INTS14 – Integrator complex subunit 14, Gallus gallus [Q5ZK21]

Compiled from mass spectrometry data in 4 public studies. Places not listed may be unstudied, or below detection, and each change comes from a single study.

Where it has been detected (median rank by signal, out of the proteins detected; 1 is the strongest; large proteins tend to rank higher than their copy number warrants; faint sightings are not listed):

  midbrain — #2300 of 5800 (1 study)
  bursa of Fabricius (Gallus gallus with Reticuloendotheliosis virus) — #2600 of 5600 (1 study)
  DT40 cells — #2800 of 5100 (2 studies, 2400 to 3200)